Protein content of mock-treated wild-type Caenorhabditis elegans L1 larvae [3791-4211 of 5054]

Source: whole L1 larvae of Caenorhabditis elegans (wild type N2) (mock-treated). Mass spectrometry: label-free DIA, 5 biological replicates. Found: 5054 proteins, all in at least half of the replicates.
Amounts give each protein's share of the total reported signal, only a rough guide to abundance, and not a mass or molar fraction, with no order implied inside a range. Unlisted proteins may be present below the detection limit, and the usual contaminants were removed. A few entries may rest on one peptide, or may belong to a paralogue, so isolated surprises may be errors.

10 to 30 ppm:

| symbol | protein |
| --- | --- |
| abf-6 | ABF-6 |
| abhd-12 | ABHydrolase Domain containing homolog |
| acs-16 | Fatty Acid CoA Synthetase family |
| ada-2 | ADA (Histone acetyltransferase complex) subunit |
| add-1 | Adducin-related protein 1 |
| ags-3 | Activator of G protein Signalling |
| algn-14 | Asparagine Linked Glycosylation (ALG) homolog, Nematode |
| athp-1 | AT Hook plus PHD finger transcription factor |
| attf-6 | AT hook Transcription Factor family |
| B0261.1 | Myb-like domain-containing protein |
| B0365.9 | Chondroitin proteoglycan 4 domain-containing protein |
| B0507.3 | Mediator of RNA polymerase II transcription subunit 15 |
| baz-2 | Bromodomain adjacent to zinc finger domain protein 2 |
| C01B10.9 | Bis(5'-adenosyl)-triphosphatase |
| C01F1.6 | Ankyrin repeat domain-containing protein |
| C03H12.1 | Thioredoxin domain-containing protein |
| C04G6.4 | Protein TIC |
| C05E11.3 | Lysosomal-associated transmembrane protein |
| C05G5.2 | WASH complex subunit FAM21 |
| C05G5.3 | Matrix-remodeling-associated protein 7 |
| C06A5.3 | PWWP domain-containing protein |
| C07H6.2 | E3 ubiquitin-protein ligase PPP1R11 |
| C09E9.1 | Uncharacterized protein C09E9.1 |
| C09G1.5 | Neuropeptide-Like Protein |
| C14B1.3 | F-box domain-containing protein |
| C15B12.8 | sarcosine oxidasee (formaldehyde-forming) |
| C16A11.2 | CCDC93 N-terminal domain-containing protein |
| C23F12.4 | LisH domain-containing protein |
| C23H4.7 | Carboxylic ester hydrolase |
| C26D10.6 | G protein |
| C27H5.2 | TAR DNA-binding protein 43 N-terminal domain-containing protein |
| C29E4.15 | DUF2189 domain-containing protein |
| C31B8.7 | Glycosyltransferase family 92 protein |
| C41D11.3 | Cysteine/serine-rich nuclear protein N-terminal domain-containing protein |
| C47D12.2 | Dymeclin |
| C49F5.7 | Acyl carrier protein |
| C50B8.6 | Uncharacterized protein |
| C52B9.8 | Methyltransferase-like protein 13 |
| C53A5.13 | Fibronectin type-III domain-containing protein |
| C53B7.3 | Prion-like-(Q/N-rich)-domain-bearing protein |
| C54G4.9 | RAP domain-containing protein |
| C55A6.10 | NARG2_C domain-containing protein |
| cal-4 | CALmodulin related genes |
| catp-3 | Cation transporting ATPase |
| CELE_D1054.3 | SGS domain-containing protein |
| CELE_D2021.4 | Acyl-CoA thioesterase-like C-terminal domain-containing protein |
| CELE_E01B7.2 | Uncharacterized protein |
| CELE_F01D4.5 | PHD-type domain-containing protein |
| CELE_F09F7.6 | Ferritin |
| CELE_F11C7.2 | ShKT domain-containing protein |
| CELE_F11E6.7 | CID domain-containing protein |
| CELE_F14F9.4 | IBR domain-containing protein |
| CELE_F14H3.4 | Uncharacterized protein |
| CELE_F16H6.10 | FTH domain-containing protein |
| CELE_F18H3.4 | Lebercilin domain-containing protein |
| CELE_F25E5.1 | BTB domain-containing protein |
| CELE_F25H8.1 | tRNA (guanine(9)-N(1))-methyltransferase |
| CELE_F26A1.13 | Smr domain-containing protein |
| CELE_F26E4.4 | DNA-directed RNA polymerase III subunit RPC4 |
| CELE_F26F4.9 | Glutaredoxin domain-containing protein |
| CELE_F26G1.1 | VPS35 endosomal protein sorting factor-like |
| CELE_F28A12.3 | Protein quiver |
| CELE_F28C10.3 | Protein kinase domain-containing protein |
| CELE_F31C3.2 | PAP-associated domain-containing protein |
| CELE_F32H5.1 | Peptidase C1A papain C-terminal domain-containing protein |
| CELE_F35A5.2 | Secreted protein |
| CELE_F37B12.3 | ditrans,polycis-polyprenyl diphosphate synthase [(2E,6E)-farnesyldiphosphate specific] |
| CELE_F38B2.2 | Uncharacterized protein |
| CELE_F39B2.8 | G-protein coupled receptors family 3 profile domain-containing protein |
| CELE_F39C12.1 | GATOR2 complex protein MIO zinc-ribbon like domain-containing protein |
| CELE_F41C3.8 | MARVEL domain-containing protein |
| CELE_F42A9.8 | CBFD_NFYB_HMF domain-containing protein |
| CELE_F42C5.4 | RING-type domain-containing protein |
| CELE_F45E1.1 | KfrA_N domain-containing protein |
| CELE_F46B6.5 | LisH domain-containing protein |
| CELE_F46C5.6 | Serine/threonine-protein phosphatase 4 regulatory subunit 4 |
| CELE_F46C8.3 | US6 |
| CELE_F46H5.2 | Protein kinase domain-containing protein |
| CELE_F48E3.9 | Trichohyalin |
| CELE_F48E8.4 | MRH domain-containing protein |
| CELE_F49C12.14 | DUF19 domain-containing protein |
| CELE_F49H12.3 | Potassium channel tetramerisation-type BTB domain-containing protein |
| CELE_F53A10.2 | Rap-GAP domain-containing protein |
| CELE_F53F4.12 | Thioredoxin domain-containing protein |
| CELE_F53H1.3 | UDENN domain-containing protein |
| CELE_F54B3.1 | Protein SZT2 |
| CELE_F54D10.5 | Uncharacterized protein |
| CELE_F55B11.4 | UPAR/Ly6 domain-containing protein |
| CELE_F58E6.13 | EGF-like domain-containing protein |
| CELE_F59E11.5 | T20D4.11-like domain-containing protein |
| CELE_K01D12.9 | Secreted protein |
| CELE_K03A1.4 | EF-hand domain-containing protein |
| CELE_K04C2.3 | Nucleoporin NUP35 |
| CELE_K04G2.9 | MARVEL domain-containing protein |
| CELE_K07C11.3 | NTR domain-containing protein |
| CELE_K08E7.8 | Leucine-rich repeat domain-containing protein |
| CELE_K08F4.1 | AAA+ ATPase domain-containing protein |
| CELE_K09H9.2 | Sister chromatid cohesion protein DCC1 |
| CELE_K11G9.1 | Carboxylic ester hydrolase |
| CELE_K11H12.5 | DUF4276 family protein |
| CELE_K12B6.9 | Activin_recp domain-containing protein |
| CELE_M01E5.3 | RNase NYN domain-containing protein |
| CELE_M02E1.1 | SRR1 domain-containing protein |
| CELE_M04C9.1 | Pyroglutamyl-peptidase 1 |
| CELE_R02D1.2 | Phenazine biosynthesis-like domain-containing protein |
| CELE_R05H10.1 | aralkylamine N-acetyltransferase |
| CELE_R07E5.11 | Intraflagellar transport protein 46 homolog |
| CELE_R07E5.7 | Uncharacterized protein |
| CELE_R07G3.8 | CYRIA/CYRIB Rac1 binding domain-containing protein |
| CELE_R10D12.13 | CCD97-like C-terminal domain-containing protein |
| CELE_R57.2 | Domain of unknown function DB domain-containing protein |
| CELE_T02C5.1 | TNFR-Cys domain-containing protein |
| CELE_T02G6.2 | Uncharacterized protein |
| CELE_T04A8.8 | Rad60/SUMO-like domain-containing protein |
| CELE_T04H1.5 | G patch domain-containing protein 11 |
| CELE_T05A12.3 | Protein SPT2 homolog |
| CELE_T05F1.9 | F-box associated domain-containing protein |
| CELE_T07A9.15 | Cytochrome c oxidase assembly protein COX14 |
| CELE_T07D4.5 | P53 and DNA damage-regulated protein 1 |
| CELE_T07F10.3 | RRM domain-containing protein |
| CELE_T15B7.1 | Fibrinogen C-terminal domain-containing protein |
| CELE_T16G1.6 | CHK kinase-like domain-containing protein |
| CELE_T20F5.7 | RING-type domain-containing protein |
| CELE_T22E5.1 | Accessory protein 7b |
| CELE_T28A11.16 | T20D4.11-like domain-containing protein |
| CELE_W01A11.7 | DUF2382 domain-containing protein |
| CELE_W02B12.11 | N-acetyllactosamine synthase |
| CELE_W04E12.7 | Nucleoside-diphosphate kinase |
| CELE_Y105E8A.21 | C2H2-type domain-containing protein |
| CELE_Y106G6D.8 | Activin_recp domain-containing protein |
| CELE_Y106G6G.2 | SEC7 domain-containing protein |
| CELE_Y116A8C.10 | Rab-like protein 3 |
| CELE_Y18D10A.16 | Cytochrome c oxidase assembly factor 5 |
| CELE_Y26E6A.3 | Methyltransferase-like 26 |
| CELE_Y32H12A.7 | ABC1 atypical kinase-like domain-containing protein |
| CELE_Y34D9A.7 | PSP proline-rich domain-containing protein |
| CELE_Y37D8A.3 | Abnormal cell migration protein 18-like fibronectin type I domain-containing protein |
| CELE_Y38C1AA.12 | INTaKe |
| CELE_Y39B6A.5 | Secreted protein |
| CELE_Y40B10A.9 | Phospholipase B1, membrane-associated |
| CELE_Y41E3.1 | Sulfatase domain-containing protein |
| CELE_Y43F4B.9 | methylated diphthine methylhydrolase |
| CELE_Y43F8B.11 | T20D4.11-like domain-containing protein |
| CELE_Y45G5AM.7 | Cilia- and flagella-associated protein 157 |
| CELE_Y48G1C.10 | Myotubularin phosphatase domain-containing protein |
| CELE_Y49A3A.3 | tRNA:m(4)X modification enzyme TRM13 |
| CELE_Y4C6B.7 | Activin_recp domain-containing protein |
| CELE_Y53F4B.21 | HEPN_LA2681 domain-containing protein |
| CELE_Y53G8B.2 | Acyltransferase |
| CELE_Y54E10BR.3 | RING-type E3 ubiquitin transferase |
| CELE_Y54F10BM.1 | PPM-type phosphatase domain-containing protein |
| CELE_Y55B1AL.1 | ASD2 domain-containing protein |
| CELE_Y55F3AM.11 | Methyltransferase FkbM domain-containing protein |
| CELE_Y56A3A.22 | DUF1279 domain-containing protein |
| CELE_Y57G11C.31 | Nucleotide-diphospho-sugar transferase domain-containing protein |
| CELE_Y64G10A.7 | Multiple epidermal growth factor-like domains protein 6 |
| CELE_Y65B4A.2 | Peptidase C1A papain C-terminal domain-containing protein |
| CELE_Y67D2.4 | CP-type G domain-containing protein |
| CELE_Y67H2A.7 | Peptidase M3A/M3B catalytic domain-containing protein |
| CELE_Y75B8A.6 | CXXC-type domain-containing protein |
| CELE_Y9C9A.1 | Vitelline membrane outer layer protein 1 |
| CELE_ZK1127.13 | Phage tail protein |
| CELE_ZK1248.19 | Beta-catenin-interacting ICAT domain-containing protein |
| CELE_ZK185.1 | C2H2-type domain-containing protein |
| CELE_ZK370.6 | DUF19 domain-containing protein |
| CELE_ZK792.1 | Acid phosphatase-like protein 2 |
| CELE_ZK973.1 | S1 motif domain-containing protein |
| cept-1 | Choline/EthanolaminePhosphoTransferase |
| clec-49 | C-type LECtin |
| clec-53 | C-type LECtin |
| clec-86 | C-type LECtin |
| clh-4 | Chloride channel protein |
| clh-6 | Chloride channel protein |
| cpn-2 | Transgelin |
| cpt-4 | Carnitine Palmitoyl Transferase |
| csr-1 | Chromosome-Segregation and RNAi deficient |
| cyk-4 | CYtoKinesis defect |
| cyp-33c9 | CYtochrome P450 family |
| daf-2 | Insulin-like receptor |
| ddl-2 | WASH complex subunit homolog 1 |
| dhhc-1 | Palmitoyltransferase |
| dhhc-3 | Palmitoyltransferase |
| dhhc-4 | Zinc finger DHHC domain-containing protein 4 |
| dnj-17 | DNaJ domain (Prokaryotic heat shock protein) |
| dnj-2 | DnaJ homolog dnj-2 |
| dnj-22 | DNaJ domain (Prokaryotic heat shock protein) |
| dnj-8 | DNaJ domain (Prokaryotic heat shock protein) |
| droe-4 | Dietary restriction over expressed |
| dsh-1 | DiSHevelled related |
| dyb-1 | Dystrobrevin-1 |
| eaf-1 | ELL Associated Factor homolog |
| egl-15 | Myoblast growth factor receptor egl-15 |
| egl-20 | Wnt homolog |
| ensh-1 | Fibrinogen C-terminal domain-containing protein |
| eri-12 | Enhanced RNAI (RNA interference) |
| exp-2 | BTB domain-containing protein |
| fbxa-157 | F-box A protein |
| fbxa-166 | F-box A protein |
| fbxa-19 | F-box A protein |
| fbxa-38 | F-box A protein |
| flp-33 | FMRF-Like Peptide |
| frm-3 | FERM domain (Protein4.1-ezrin-radixin-moesin) family |
| gbh-2 | Gamma Butyrobetaine Hydroxylase |
| gcc-1 | Grip (GRIP) and Coiled-Coil domain containing protein related |
| gei-6 | GEX Interacting protein |
| glb-11 | GLoBin related |
| hda-6 | Histone deacetylase 6 |
| hmr-1 | Cadherin-related hmr-1 |
| hot-5 | Homolog of Odr-2 (Two) |
| hpo-11 | Protein kinase domain-containing protein |
| hpo-3 | Chitin synthase |
| hyl-1 | Ceramide synthase hyl-1 |
| igeg-2 | IG (Immunoglobulin), EGF and transmmembrane domain |
| irg-6 | Infection Response protein |
| K07E8.7 | Uncharacterized protein K07E8.7 |
| lir-1 | LIR-1C protein |
| lmtr-3 | Late endosomal/lysosomal adaptor, Mapk (MAPK) and mToR (MTOR) activator homolog |
| lpr-2 | LiPocalin-Related protein |
| magu-1 | MAGUK family |
| mau-8 | MAternally affected Uncoordination |
| mbk-2 | Dual specificity tyrosine-phosphorylation-regulated kinase mbk-2 |
| mdt-20 | Mediator of RNA polymerase II transcription subunit 20 |
| mdt-26 | TFIIS N-terminal domain-containing protein |
| mec-9 | Kunitz/Bovine pancreatic trypsin inhibitor domain protein |
| mlc-6 | Myosin Light Chain |
| mrp-8 | Multidrug resistance-associated protein 1 |
| ndg-4 | Transmembrane protein NDG-4 |
| nhr-48 | Nuclear hormone receptor family member nhr-48 |
| nhr-66 | Nuclear hormone receptor family member nhr-66 |
| nhr-84 | Nuclear Hormone Receptor family |
| nlg-1 | Neuroligin-1 |
| ntl-11 | NOT-Like (Yeast CCR4/NOT complex component) |
| pad-2 | GDP-fucose protein O-fucosyltransferase 2 |
| pfs-2 | pre-mRNA 3' end processing protein pfs-2 |
| phf-14 | PHd Finger family |
| pqn-21 | Prion-like-(Q/N-rich)-domain-bearing protein |
| pqn-68 | D-tyrosyl-tRNA(Tyr) deacylase |
| pqn-80 | Prion-like-(Q/N-rich)-domain-bearing protein |
| pri-2 | DNA primase large subunit |
| ptr-8 | PaTched Related family |
| pxd-1 | PleXin Domain containing |
| rict-1 | RICTOR_N domain-containing protein |
| rskn-1 | Putative ribosomal protein S6 kinase alpha-1 |
| san-1 | BUB1 N-terminal domain-containing protein |
| sas-7 | Spindle assembly abnormal protein 7 |
| sbp-1 | Sterol regulatory element binding protein sbp-1 |
| scc-2 | Nipped-B-like protein scc-2 |
| sdc-1 | Zinc finger protein sdc-1 |
| seb-3 | SEcretin/class B GPCR |
| sem-4 | Spalt-like protein sem-4 |
| shl-1 | SHaL family of potassium channels |
| smn-1 | SMN (Human Survival Motor Neuron gene) homolog |
| snr-3 | Probable small nuclear ribonucleoprotein Sm D1 |
| snx-17 | Sorting nexin-17 homolog |
| sop-3 | Mediator of RNA polymerase II transcription subunit 1.1 |
| sos-1 | Son of sevenless homolog |
| spg-20 | SPG (Spastic paraplegia) |
| spp-18 | SaPosin-like Protein family |
| suco-1 | SUn (SUN) domain Containing Ossification factor homolog |
| sur-7 | SUppressor of activated let-60 Ras |
| syg-1 | Synaptogenesis protein syg-1 |
| T19H5.4 | Uncharacterized protein T19H5.4 |
| taf-7.2 | TAF (TBP-associated transcription factor) family |
| tag-229 | Hemimethylated DNA-binding domain-containing protein |
| tag-261 | Sjogren's Syndrome Nuclear Autoantigen |
| tag-321 | Transmembrane protein 65 |
| tbc-1 | TBC (Tre-2/Bub2/Cdc16) domain family |
| tbc-10 | TBC (Tre-2/Bub2/Cdc16) domain family |
| tbc-13 | TBC (Tre-2/Bub2/Cdc16) domain family |
| tbc-16 | TBC (Tre-2/Bub2/Cdc16) domain family |
| tbc-2 | TBC (Tre-2/Bub2/Cdc16) domain family |
| toc-1 | Similar to Transporter Of divalent Cations |
| tre-2 | Trehalase |
| trpp-9 | TRansport Protein Particle |
| tsp-10 | TetraSPanin family |
| tsp-11 | Tetraspanin |
| ttr-37 | TransThyretin-Related family domain |
| ubh-2 | Ubiquitin carboxyl-terminal hydrolase |
| unc-69 | Short coiled-coil protein homolog |
| vab-3 | Paired box protein 6 homolog |
| ver-2 | Protein ver-2 |
| vhp-1 | Tyrosine-protein phosphatase vhp-1 |
| wht-7 | WHiTe (Drosophila) related ABC transporter |
| xrep-4 | F-box domain-containing protein |
| Y45G12B.2 | Zinc finger protein-like 1 homolog |
| zip-4 | Transcription factor zip-4 |
| ztf-3 | Zinc finger putative Transcription Factor family |

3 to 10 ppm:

| gene | protein |
| --- | --- |
| aakg-5 | AMP-Activated protein Kinase Gamma subunit |
| ace-2 | Carboxylic ester hydrolase |
| apt-9 | AdaPTin or adaptin-related protein |
| arrd-19 | ARRestin Domain protein |
| arrd-6 | ARRestin Domain protein |
| B0222.5 | BPTI/Kunitz inhibitor domain-containing protein |
| B0261.7 | Zf-tcix domain-containing protein |
| B0491.6 | DNA helicase |
| B0507.8 | Protein containing ALS2cr12 (ALS2CR12) signature |
| C04F12.8 | Protein-tyrosine-phosphatase |
| C05D2.10 | WD repeat-containing protein 37 |
| C06G3.6 | ZZ-type domain-containing protein |
| C09D4.4 | DUF676 domain-containing protein |
| C10C5.3 | Aminoacylase |
| C11H1.7 | DUF3456 domain-containing protein |
| C17H11.2 | CNDH2_C domain-containing protein |
| C18A11.1 | Activator of Hsp90 ATPase homolog 1-like protein |
| C23H4.3 | Carboxylesterase type B domain-containing protein |
| C27D8.4 | NAD-dependent epimerase/dehydratase domain-containing protein |
| C31E10.6 | CCDC93 N-terminal domain-containing protein |
| C33D9.13 | Uncharacterized protein |
| C34H4.1 | Amine oxidase |
| C35E7.11 | Glutamic acid-rich protein-like |
| C42C1.12 | PAP2_C domain-containing protein |
| C45G3.3 | BPL/LPL catalytic domain-containing protein |
| C46C11.3 | Integral membrane protein |
| C49A9.2 | Telo_bind domain-containing protein |
| C49A9.3 | Uncharacterized protein |
| C49C3.10 | Protein kinase domain-containing protein |
| C50B8.1 | RRM domain-containing protein |
| C53A3.2 | Phosphoglycolate phosphatase |
| C56G2.15 | N-acetyltransferase domain-containing protein |
| ccch-3 | CCCH-type zinc finger putative transcription factor |
| cdf-1 | Cation diffusion facilitator family protein 1 |
| cec-7 | C.Elegans Chromodomain protein |
| CELE_D1007.4 | AD domain-containing protein |
| CELE_D2085.7 | Integrase |
| CELE_DY3.8 | SWEET sugar transporter |
| CELE_F01F1.11 | PAP-associated domain-containing protein |
| CELE_F13E6.2 | Adenylate kinase isoenzyme 5 |
| CELE_F21D5.6 | Ribonuclease H2 subunit B wHTH domain-containing protein |
| CELE_F22D3.6 | Paracaspase |
| CELE_F30A10.3 | Kinase |
| CELE_F35H8.2 | Glycosyltransferase family 92 protein |
| CELE_F41H10.3 | RNA-directed RNA polymerase |
| CELE_F43G9.12 | GCF C-terminal domain-containing protein |
| CELE_F44A2.3 | Lipid-binding serum glycoprotein C-terminal domain-containing protein |
| CELE_F48G7.5 | ShKT domain-containing protein |
| CELE_F52B5.3 | Probable ATP-dependent RNA helicase spindle-E |
| CELE_F54D10.3 | MADF domain-containing protein |
| CELE_F55A11.1 | EF-hand domain-containing protein |
| CELE_F58H1.8 | Uncharacterized protein |
| CELE_F59B1.10 | CHK kinase-like domain-containing protein |
| CELE_H06H21.11 | Uncharacterized protein |
| CELE_K03H1.13 | Fucose pyrophosphorylase domain-containing protein |
| CELE_K08E7.6 | Myb_DNA-bind_5 domain-containing protein |
| CELE_K11D12.11 | BPTI/Kunitz inhibitor domain-containing protein |
| CELE_K11H12.11 | CUB_2 domain-containing protein |
| CELE_M03F8.6 | Uncharacterized protein |
| CELE_M163.8 | ShKT domain-containing protein |
| CELE_T01G5.1 | Protein kinase domain-containing protein |
| CELE_T01H3.3 | MFS domain-containing protein |
| CELE_T05E12.6 | CUB-like domain-containing protein |
| CELE_T10B10.4 | Glycine N-acyltransferase-like protein |
| CELE_T20F10.2 | Si:ch211-1a19.3 |
| CELE_W08G11.3 | Trichohyalin |
| CELE_W10D9.3 | MKRN2 opposite strand protein-like C-terminal domain-containing protein |
| CELE_Y113G7A.15 | Neuropeptide-Like Protein |
| CELE_Y25C1A.8 | Zinc finger Ran-binding domain-containing protein 2 |
| CELE_Y39G8B.2 | NADP-dependent oxidoreductase domain-containing protein |
| CELE_Y43C5B.3 | SLC (SoLute Carrier) homolog |
| CELE_Y46G5A.15 | Uncharacterized protein |
| CELE_Y50D4C.5 | Drf_GBD domain-containing protein |
| CELE_Y50D7A.8 | PDZ domain-containing protein |
| CELE_Y51F10.3 | EGF-like domain-containing protein |
| CELE_Y54G2A.41 | BMERB domain-containing protein |
| CELE_Y64H9A.2 | Neuropeptide-Like Protein |
| CELE_Y69H2.15 | BTB domain-containing protein |
| CELE_Y70C5A.3 | DUF38 domain-containing protein |
| CELE_Y75B8A.3 | Carboxylesterase type B domain-containing protein |
| CELE_Y82E9BR.22 | ATP synthase subunit epsilon |
| CELE_Y94H6A.12 | peptidyl-tRNA hydrolase |
| CELE_Y9C9A.8 | F-box domain-containing protein |
| clec-186 | C-type LECtin |
| clec-227 | C-type LECtin |
| cpd-2 | CarboxyPeptidase D family |
| cpna-4 | CoPiNe domain protein, Atypical |
| cyp-25a3 | CYtochrome P450 family |
| dhhc-10 | Palmitoyltransferase |
| ech-9 | Enoyl-CoA Hydratase |
| ell-1 | ELL transcription elongation factor homolog |
| fbxa-3 | F-box A protein |
| flp-28 | FMRF-Like Peptide |
| frm-2 | FERM domain (Protein4.1-ezrin-radixin-moesin) family |
| gap-3 | GTPase Activating Protein family |
| hira-1 | Protein HIRA |
| hsp-12.3 | Heat Shock Protein |
| ikb-1 | I Kappa B homolog |
| imp-1 | IntraMembrane Protease (IMPAS) family |
| inx-1 | Innexin |
| ire-1 | Serine/threonine-protein kinase/endoribonuclease ire-1 |
| lact-5 | Beta-LACTamase domain containing |
| lid-1 | Abhydrolase domain-containing protein lid-1 |
| lmp-2 | LAMP (Lysosome-associated membrane protein) homolog |
| lst-6 | Lateral Signaling Target |
| math-4 | MATH (Meprin-associated Traf homology) domain containing |
| mct-2 | MonoCarboxylate Transporter family |
| miz-1 | MIZ-type zinc finger putative transcription factor |
| mtm-6 | Phosphatidylinositol-3,5-bisphosphate 3-phosphatase MTMR6 |
| nfi-1 | Nuclear factor I family protein |
| nhr-12 | Nuclear hormone receptor family member nhr-12 |
| ooc-3 | Chloride channel CLIC-like protein 1 |
| par-2 | Uncharacterized protein |
| pqn-31 | Prion-like-(Q/N-rich)-domain-bearing protein |
| pqn-94 | Prion-like-(Q/N-rich)-domain-bearing protein |
| psf-3 | PSF (Yeast Partner of Sld Five) conserved replication factor, GINS complex |
| rbx-2 | Yeast RBX (Ring finger protein) homolog |
| rfip-1 | Rab-11 Family Interacting-Protein |
| rilp-1 | RILP (Rab7-Interacting Lysosomal Protein) homolog |
| sfrp-1 | Secreted Frizzled-Related Protein |
| sftd-3 | Vesicle transport protein |
| snn-1 | SyNapsiN |
| syx-18 | t-SNARE coiled-coil homology domain-containing protein |
| taf-13 | TAF (TBP-associated transcription factor) family |
| tbc-8 | Rab GTPase-activating protein tbc-8 |
| ten-1 | Teneurin-1 |
| tig-2 | TransformIng Growth factor beta family |
| ubc-19 | UBiquitin Conjugating enzyme |
| ugt-39 | UDP-GlucuronosylTransferase |
| ugt-64 | UDP-GlucuronosylTransferase |
| unc-10 | Rab-3-interacting molecule unc-10 |
| wago-4 | Argonaute protein wago-4 |
| xpf-1 | (Xeroderma Pigmentosum group F) DNA repair gene homolog |
| zgpa-1 | Zinc finger G-PAtch domain-containing protein homolog |